# Macaca fascicularis LGI3, Leucine-rich repeat LGI family member 3

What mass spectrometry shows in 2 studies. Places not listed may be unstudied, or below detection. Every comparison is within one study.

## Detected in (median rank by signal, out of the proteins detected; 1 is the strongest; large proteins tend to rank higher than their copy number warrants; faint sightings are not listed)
- spinal cord: no. 490 of 5200 (1 study)
- cerebral cortex: no. 920 of 5300 (1 study)

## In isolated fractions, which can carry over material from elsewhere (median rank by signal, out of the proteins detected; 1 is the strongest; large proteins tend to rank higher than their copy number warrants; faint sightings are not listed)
- cerebral cortex, synaptosomes: no. 2000 of 7900 (1 study)